**ITPA, Inosine triphosphate pyrophosphatase, Homo sapiens (entries 1 to 282 of 847)**

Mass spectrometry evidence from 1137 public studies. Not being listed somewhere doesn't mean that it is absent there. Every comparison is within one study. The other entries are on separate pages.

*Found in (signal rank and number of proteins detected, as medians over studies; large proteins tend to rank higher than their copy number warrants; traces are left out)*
  cultured adipocytes | #270 of 6000 (1 study)
  SK-N-BE(2)-C cells | #380 of 4700 (1 study)
  PSN1 cells | #570 of 8900 (1 study)
  KURAMOCHI cells | #500 of 5100 (1 study)
  cultured breast cell line | #590 of 6900 (1 study)
  VL-17A cells | #570 of 6100 (1 study)
  MEL202 R625G-DEG cells | #660 of 7900 (1 study)
  IGROV1 cells | #540 of 5200 (1 study)
  epithelial cells | #410 of 2900 (1 study)
  1321N1 cells | #800 of 11000 (1 study)
  SU-DIPGXIII cells | #410 of 2600 (1 study)
  HCC1937 cells | #520 of 4100 (1 study)
  HMy2.C1R cells | #730 of 7700 (1 study)
  ES-2 cells | #590 of 4800 (1 study)
  SK-BR-3 cells | #640 of 5600 (3 studies, 340 to 780)
  H1299 cells | #740 of 7300 (3 studies, 660 to 2400)
  MDA-MB-231-LM2 cells | #670 of 5600 (1 study)
  LS180 cells | #950 of 11000 (1 study)
  BE(2)-C cells | #680 of 5400 (2 studies, 570 to 790)
  GAMG cells | #790 of 7000 (2 studies, 560 to 1000)
  RCC4 cells | #770 of 6300 (1 study)
  Huh-7 Lunet cells | #500 of 2700 (1 study)
  SW620 cells | #700 of 5000 (6 studies, 560 to 2600)
  OVSAHO cells | #710 of 5000 (1 study)
  microglia | #870 of 7200 (1 study)
  SK-MEL-147 cells | #920 of 8000 (1 study)
  PL-21 cells | #800 of 5700 (1 study)
  stem cell-derived cerebral organoids | #800 of 5600 (1 study)
  HUVEC-CS cells | #840 of 5900 (1 study)
  H1792 cells | #590 of 2900 (1 study)
  OPM-2 cells | #980 of 8100 (1 study)
  SK-N-BE(2) cells | #880 of 6600 (2 studies, 680 to 1100)
  AsPC-1 cells | #690 of 4000 (3 studies, 330 to 740)
  Flp-In 293 cells | #980 of 7700 (1 study)
  stem cell-derived islets | #780 of 4700 (1 study)
  mobilized peripheral blood CD34+ cells | #1000 of 8300 (1 study)
  LP-1 cells | #1000 of 8100 (1 study)
  A549 cells (Homo sapiens with Simian adenovirus Y25 with Severe acute respiratory syndrome coronavirus 2) | #920 of 6400 (1 study)
  A549 cells (Homo sapiens with Severe acute respiratory syndrome coronavirus 2) | #740 of 4100 (4 studies, 360 to 2200)
  MDA-MB-468 cells | #870 of 5600 (5 studies, 430 to 1200)
  HEK293A cells | #790 of 4400 (1 study)
  transplanted colon organoids | #820 of 4700 (1 study)
  leukemic stem/progenitor cells | #1100 of 7800 (1 study)
  blood | #700 of 3400 (1 study)
  HEK293 Flp-In cells | #1100 of 8400 (1 study)
  GSC456 glioblastoma stem cells | #1000 of 7000 (1 study)
  A549-ACE2 cells (Homo sapiens with Severe acute respiratory syndrome-related coronavirus) | #920 of 5700 (1 study)
  vertebra bone marrow | #900 of 5400 (1 study)
  OV81.2 cells | #1000 of 7200 (1 study)
  WM239A cells | #1000 of 7200 (1 study)
  lentoid bodies | #1200 of 8700 (1 study)
  SNU-C5 cells (Homo sapiens with Escherichia coli) | #1200 of 9100 (1 study)
  Merkel cell carcinoma xenograft tumor (Homo sapiens with Mus musculus) | #1300 of 11000 (1 study)
  A375 cells | #960 of 5800 (15 studies, middle half 790 to 1200)
  KGN cells | #820 of 4100 (3 studies, 760 to 1600)
  prostate cancer organoids | #1100 of 7100 (1 study)
  OCI-AML3 cells | #840 of 4300 (3 studies, 790 to 1000)
  SNU-C5 cells | #1100 of 8000 (1 study)
  skin organoid epidermis | #1100 of 7100 (1 study)
  HMEC-1 cells | #750 of 3300 (1 study)
  SW1990 cells | #1100 of 7000 (1 study)
  Panc-1 cells | #970 of 5600 (8 studies, middle half 870 to 1100)
  A549-ACE2 cells (Homo sapiens with Severe acute respiratory syndrome coronavirus 2) | #960 of 5400 (2 studies, 860 to 1100)
  patient-derived glioblastoma cells | #840 of 4100 (1 study)
  HaCaT cells (Homo sapiens with Human alphaherpesvirus 1) | #1000 of 5800 (1 study)
  BT-474 cells | #1000 of 5800 (4 studies, 490 to 2100)
  A549-ACE2 cells | #970 of 5400 (2 studies, 870 to 1100)
  PLB-985 cells | #1000 of 5900 (1 study)
  RPMI-8226 cells | #930 of 4900 (3 studies, 930 to 1400)
  SK-N-SH cells (Homo sapiens with Severe acute respiratory syndrome coronavirus 2) | #910 of 4600 (1 study)
  U937 cells | #980 of 5400 (6 studies, 410 to 3000)
  jejunal enteroids | #1100 of 6700 (1 study)
  OVCAR-8 cells | #1000 of 6000 (3 studies, 130 to 1300)
  SH-SY5Y cells | #1100 of 7100 (16 studies, middle half 930 to 1600)
  jejunal mucosa | #1100 of 6400 (1 study)
  neural progenitor cells | #1200 of 7300 (3 studies, 1100 to 4100)
  OCI-AML5 cells | #1100 of 5900 (1 study)
  pancreatic cancer cell lines | #810 of 3500 (1 study)
  A549 cells | #1100 of 6200 (30 studies, middle half 930 to 1900)
  HEL92.1.7 cells | #1100 of 5800 (1 study)
  double-positive cells | #1000 of 5800 (1 study)
  LGG275 astrocytoma cells | #1000 of 5300 (1 study)
  tear fluid | #760 of 3000 (5 studies, 400 to 1100)
  SNU-387 cells | #1100 of 6300 (2 studies, 1000 to 1200)
  UT-7 cells | #1100 of 5900 (1 study)
  KG-1 cells | #1100 of 6000 (1 study)
  CD34+ hematopoietic stem/progenitor cells | #1200 of 7000 (1 study)
  OCI cells | #750 of 2900 (1 study)
  MRC-5 cells (Homo sapiens with Simian adenovirus Y25 with Severe acute respiratory syndrome coronavirus 2) | #1100 of 5900 (1 study)
  dental pulp stem cells | #930 of 4400 (1 study)
  HFF-1 cells (Homo sapiens with Monkeypox virus) | #780 of 3000 (1 study)
  stratum corneum | #860 of 3500 (1 study)
  HFFF-TERT fibroblasts (Homo sapiens with human cytomegalovirus) | #1100 of 5800 (1 study)
  SW1463 cells | #1300 of 8600 (1 study)
  A375R cells | #1100 of 5600 (1 study)
  pelvis bone marrow | #1100 of 5500 (1 study)
  neurons | #1100 of 5800 (1 study)
  EOL-1 cells | #1100 of 5900 (1 study)
  A549 cells (Homo sapiens with Influenza B virus) | #1100 of 5300 (1 study)
  SCaBER cells | #1100 of 5400 (1 study)
  SKOV3-IP1 cells | #1200 of 6300 (1 study)
  LX-2 cells | #1300 of 7300 (2 studies, 1200 to 1400)
  melanoma | #1300 of 7300 (3 studies, 1000 to 1700)
  MEG-01 cells | #1300 of 7300 (2 studies, 960 to 1600)
  ME-1 cells | #1100 of 5800 (1 study)
  HPAF-II cells | #780 of 2700 (3 studies, 410 to 1100)
  MRC-5 cells | #1000 of 4700 (2 studies, 960 to 1100)
  MOLM-13 cells | #1000 of 4800 (4 studies, 940 to 1100)
  HFF-1 cells | #1000 of 4700 (4 studies, 580 to 1700)
  lymphoma cell lines | #1500 of 9100 (1 study)
  iPSC-derived astrocytes (Homo sapiens with JC polyomavirus) | #1300 of 7600 (1 study)
  LS174T cells | #1100 of 4700 (2 studies, 910 to 1200)
  iPSC-derived macrophages | #1100 of 5300 (3 studies, 980 to 1700)
  HaCaT cells | #880 of 3200 (8 studies, middle half 690 to 1000)
  Ewing sarcoma xenograft tumors (Homo sapiens with Mus musculus) | #1200 of 5600 (1 study)
  SeAx cells | #930 of 3500 (1 study)
  peripheral blood leukocytes | #1000 of 4100 (1 study)
  HK-2 cells | #1100 of 4600 (2 studies, 230 to 1900)
  telencephalic organoids | #1200 of 5900 (1 study)
  Huh1 cells | #1200 of 5900 (2 studies, 850 to 1600)
  HepG2 cells | #1200 of 5800 (21 studies, middle half 890 to 1900)
  AML cells | #1200 of 5800 (4 studies, 380 to 2600)
  skin-derived mast cells | #1000 of 4100 (1 study)
  MV4-11 cells | #1300 of 6300 (6 studies, 790 to 3100)
  Mono-Mac-6 cells | #1200 of 6000 (1 study)
  NB4 cells | #1100 of 4900 (2 studies)
  Ewing sarcoma cells | #1400 of 7300 (1 study)
  CCRF-CEM cells | #960 of 3600 (1 study)
  bladder cancer cell lines | #1100 of 4900 (1 study)
  UM-UC-3 cells | #1000 of 4100 (2 studies, 850 to 1200)
  LM3 cells | #1200 of 5300 (1 study)
  SK-N-BE(2) cells (Homo sapiens with Human alphaherpesvirus 3) | #1200 of 5600 (1 study)
  SK-N-SH cells (Homo sapiens with Japanese encephalitis virus) | #910 of 3200 (1 study)
  MD55A3 cells | #1400 of 7700 (1 study)
  T2 cells | #1100 of 4700 (1 study)
  H441 cells | #1400 of 7700 (2 studies, 1300 to 1500)
  IMR-90 cells | #1400 of 7500 (1 study)
  SK-N-SH cells (Homo sapiens with West Nile virus) | #920 of 3200 (1 study)
  pancreatic ductal adenocarcinoma xenograft (Homo sapiens with Mus musculus) | #860 of 2800 (1 study)
  jejunal enterocytes | #1300 of 6200 (1 study)
  SIG-M5 cells | #1200 of 5800 (1 study)
  SUM159PT cells | #1200 of 5600 (5 studies, 670 to 3200)
  A1847 cells | #1100 of 4400 (1 study)
  HT-29 cells | #1500 of 8300 (4 studies, 1100 to 2800)
  MDA-MB-415 cells | #1000 of 4000 (1 study)
  SET-2 cells | #1300 of 5900 (1 study)
  AMO-1 cells | #1000 of 3900 (2 studies, 880 to 1200)
  SaOS-2 cells | #1200 of 5400 (2 studies, 910 to 1500)
  NCI-H838 cells | #940 of 3100 (1 study)
  SK-MEL-28 cells | #1400 of 7000 (2 studies, 1000 to 1800)
  chronic lymphocytic leukemia cells | #1000 of 3800 (3 studies, 1000 to 1500)
  Jurkat cells | #1300 of 5600 (19 studies, middle half 1000 to 1500)
  RS4;11 cells | #1300 of 5800 (1 study)
  NUGC cells | #800 of 2200 (1 study)
  PC-3 cells | #1300 of 6400 (9 studies, middle half 1200 to 1800)
  T47D cells | #1200 of 4800 (7 studies, 530 to 2900)
  WM-266-4 cells | #840 of 2500 (1 study)
  A2780 cells | #1300 of 6100 (4 studies, 650 to 1800)
  A549-hACE2 cells | #1400 of 6700 (1 study)
  SK-N-SH cells | #980 of 3300 (1 study)
  MDA-MB-436 cells | #690 of 1600 (1 study)
  MIA PaCa-2 cells | #1200 of 5200 (11 studies, middle half 1100 to 1600)
  naive B cells | #980 of 3300 (2 studies, 950 to 1000)
  PANC-1 and stellate cell co-culture | #800 of 2200 (1 study)
  HAP1 cells | #1400 of 7000 (12 studies, middle half 1100 to 1800)
  iPSC-derived neurons | #1500 of 7400 (4 studies, 1300 to 1800)
  iPSC-derived midbrain dopaminergic neurons | #1400 of 6800 (2 studies, 1300 to 1600)
  endometrium | #1100 of 4000 (1 study)
  neuroblastoma cells | #1100 of 3800 (1 study)
  NB1 cells | #1600 of 8300 (2 studies, 960 to 2300)
  HBEC3-KT cells | #1200 of 4600 (1 study)
  P12-ICHIKAWA cells | #1000 of 3300 (1 study)
  AC16 cells | #1400 of 6500 (2 studies, 1100 to 1700)
  prostate cancer cells | #1500 of 7100 (3 studies, 1300 to 3100)
  MelJuSo cells | #1300 of 5000 (2 studies, 1100 to 1400)
  Huh7 cells (Homo sapiens with Zika virus) | #750 of 1800 (1 study)
  OCI-AML2 cells | #1300 of 5200 (2 studies, 1000 to 1500)
  myoblasts (Homo sapiens with Zika virus) | #1000 of 3300 (1 study)
  T-ALL cells | #1500 of 7500 (1 study)
  renal proximal tubular epithelial cells (Homo sapiens with BK polyomavirus) | #1500 of 7500 (1 study)
  ALL-SIL cells | #1000 of 3300 (1 study)
  liver endothelial cells | #1600 of 8400 (1 study)
  A549-hACE2 cells (Homo sapiens with Severe acute respiratory syndrome coronavirus 2) | #1500 of 6700 (1 study)
  memory T cells | #1300 of 5500 (1 study)
  MM.1S cells | #1300 of 5600 (8 studies, middle half 1200 to 1700)
  Hs 766T cells | #880 of 2400 (2 studies, 810 to 940)
  skin tumor | #1400 of 6500 (1 study)
  teratoma | #1000 of 3400 (1 study)
  BJ-5ta cells | #1400 of 6400 (1 study)
  liver metastasis | #1500 of 7000 (1 study)
  HEK293T cells | #1300 of 5400 (43 studies, middle half 1100 to 2200)
  THP-1 macrophages (Homo sapiens with Vaccinia virus) | #1500 of 7200 (1 study)
  HEL cells | #1300 of 5500 (1 study)
  iPSC-derived dopaminergic neurons | #1700 of 8800 (1 study)
  limbal epithelial stem cells | #1200 of 4100 (1 study)
  RC-K8 cells | #1600 of 7800 (1 study)
  trophectoderm-like cells | #1700 of 8600 (1 study)
  epidermis of skin equivalent | #1100 of 3700 (1 study)
  CaOV3 cells | #1300 of 5000 (1 study)
  tear fluid and conjunctival cells | #610 of 1100 (1 study)
  peripheral blood mononuclear cells | #1400 of 5900 (5 studies, 1300 to 3200)
  N/TERT keratinocytes | #1300 of 4700 (1 study)
  HT-1080 cells | #1300 of 5000 (5 studies, 500 to 2100)
  JeKo-1 cells | #1400 of 5500 (1 study)
  dermal microvascular endothelial cells | #1500 of 6700 (2 studies, 810 to 2200)
  myoblasts | #1100 of 3400 (1 study)
  Kasumi-1 cells | #1200 of 4500 (3 studies, 890 to 1500)
  HFFF-TERT fibroblasts | #1500 of 6900 (2 studies, 650 to 2400)
  AC16 cells (Homo sapiens with Severe acute respiratory syndrome coronavirus 2) | #1200 of 4400 (1 study)
  SK-HEP-1 cells | #1100 of 3600 (1 study)
  HPDE cells | #930 of 2500 (1 study)
  HCT-15 cells | #1400 of 5900 (2 studies, 900 to 2000)
  keratinocytes | #1200 of 4100 (6 studies, 580 to 2000)
  dermal fibroblasts | #1400 of 5700 (9 studies, middle half 1300 to 1700)
  TT cells | #1700 of 8100 (1 study)
  tonsil | #1100 of 3600 (2 studies, 1000 to 1200)
  CD8+ T cell clones | #1000 of 2800 (1 study)
  blood outgrowth endothelial cells | #1700 of 8300 (1 study)
  QH cells | #1100 of 3500 (1 study)
  endothelial colony forming cells | #1700 of 8300 (1 study)
  CHME3 cells | #1200 of 3800 (1 study)
  HEK293 cells | #1500 of 6000 (46 studies, middle half 1100 to 1800)
  induced pluripotent stem cells | #1700 of 7700 (17 studies, middle half 1300 to 2300)
  renal proximal tubular epithelial cells | #1700 of 7500 (1 study)
  ovarian tumor | #1600 of 7300 (3 studies, 1200 to 1700)
  brain endothelial cells | #1800 of 8500 (1 study)
  HFFF-TERT fibroblasts (Homo sapiens with Vaccinia virus) | #1600 of 6900 (2 studies, 680 to 2500)
  A549 cells (Homo sapiens with Influenza A virus) | #1600 of 7100 (4 studies, 1000 to 4600)
  CD4+ CAR-T cells | #1400 of 5100 (1 study)
  NCI-H1975 cells | #1400 of 5500 (2 studies, 1400 to 1500)
  imBMEP-A cells | #1200 of 3500 (1 study)
  CFPAC-1 cells | #910 of 2200 (2 studies, 880 to 950)
  PeTa cells | #1200 of 3700 (1 study)
  adrenal medulla | #970 of 2400 (1 study)
  aortic endothelial cells | #1800 of 8600 (1 study)
  hTERT RPE-1 cells | #1700 of 7100 (3 studies, 1400 to 1800)
  MKN cells | #930 of 2200 (1 study)
  Huh7 cells (Homo sapiens with Poliovirus) | #840 of 1800 (1 study)
  SNU-475 cells | #630 of 1000 (1 study)
  VCaP cells | #1600 of 6300 (2 studies, 1500 to 1600)
  KBM-7 cells | #1700 of 7500 (1 study)
  iPSC-derived myoblasts | #1500 of 5700 (1 study)
  T24 cells | #1300 of 4400 (4 studies, 850 to 1500)
  BT40 cells | #1400 of 4600 (1 study)
  OCI-Ly1 cells | #1800 of 7900 (1 study)
  NCI-H660 cells | #1900 of 9500 (1 study)
  T-REx-293 cells | #1700 of 7100 (2 studies, 1500 to 1900)
  colon cancer cells | #1600 of 6100 (1 study)
  NT2 cells | #1600 of 6100 (2 studies, 1400 to 1700)
  THP-1 cells | #1500 of 5500 (14 studies, middle half 1300 to 1700)
  iPSC-derived astrocytes | #1700 of 6800 (4 studies, 1200 to 3000)
  Caki-2 cells | #1200 of 3300 (1 study)
  MM6 cells | #1600 of 5900 (1 study)
  ChiPS4 cells | #1300 of 3900 (1 study)
  glioblastoma cells | #1400 of 5000 (6 studies, 760 to 2900)
  cholangiocytes | #1800 of 7500 (1 study)
  ABC-1 cells | #1200 of 3300 (1 study)
  MOLT-4 cells | #1500 of 5600 (2 studies, 1200 to 1800)
  frontal lobe | #1100 of 3000 (1 study)
  SD-1 cells | #1500 of 5700 (1 study)
  KYSE-270 cells | #1900 of 8300 (1 study)
  pancreatic tumor | #1800 of 7600 (3 studies, 1500 to 2800)
  SK-MEL-2 cells | #1700 of 6600 (1 study)
  MCF10A cells | #1500 of 5600 (9 studies, middle half 1100 to 2300)
  C3A cells | #1200 of 3400 (1 study)
  OECM-1 cells | #1700 of 6700 (1 study)
  KARPAS-45 cells | #1200 of 3400 (1 study)
  143B cells | #1400 of 4500 (1 study)
  CHLA-266 cells | #1100 of 2700 (1 study)
  prostate tumor orthograft (Homo sapiens with Mus musculus) | #1100 of 3000 (1 study)
  mesenchymal stem cells | #1600 of 6300 (3 studies, 1300 to 2400)
  SW480 and SW620 cells | #1200 of 3700 (1 study)
  HK-2 cells (Homo sapiens with Severe acute respiratory syndrome coronavirus 2) | #1400 of 4300 (1 study)
  U-87 MG cells | #1800 of 7900 (2 studies, 1600 to 2100)
  macrophages | #1300 of 3900 (1 study)
  U2OS cells | #1500 of 5200 (18 studies, middle half 1200 to 1800)
  lung endothelial cells | #1900 of 8500 (1 study)
  WaGa cells (Homo sapiens with Merkel cell polyomavirus) | #1300 of 4200 (1 study)
  Ramos cells | #1400 of 4500 (5 studies, 1100 to 2300)
  bronchial epithelial cells (Homo sapiens with Severe acute respiratory syndrome coronavirus 2) | #1500 of 5400 (1 study)
  epidermis | #1100 of 2600 (1 study)
  SK-OV-3 cells | #1400 of 4400 (4 studies, 1100 to 1800)